== Scamp4 (Secretory carrier-associated membrane protein 4) in Rattus norvegicus ==

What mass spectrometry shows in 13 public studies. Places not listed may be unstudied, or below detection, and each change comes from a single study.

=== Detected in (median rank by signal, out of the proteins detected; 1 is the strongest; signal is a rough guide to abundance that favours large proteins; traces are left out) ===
- hippocampus [no. 2200 of 8000 (3 studies, 1700 to 4900)]
- bone marrow mesenchymal stromal cells [no. 2300 of 7300 (1 study)]
- liver [no. 2400 of 5900 (2 studies, 1700 to 3100)]
- NR8383 cells [no. 2500 of 6000 (1 study)]
- spinal cord [no. 2400 of 4900 (3 studies, 700 to 3500)]
- kidney [no. 3100 of 7600 (2 studies, 1300 to 4900)]

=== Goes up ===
- angiotumoroids of primary rat breast tumor cells co-cultured with adipose-derived microvascular fragments in low-attachment culture vs spheroids of primary rat breast tumor cells grown in low-attachment culture; angiotumoroid (tumor cells plus microvascular fragments) vs tumor cell spheroid: 2x (n=4)

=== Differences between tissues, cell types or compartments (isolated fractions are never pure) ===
- Rattus norvegicus brain; synaptic vesicle fraction vs synaptosome fraction: 9.1x higher (n=3)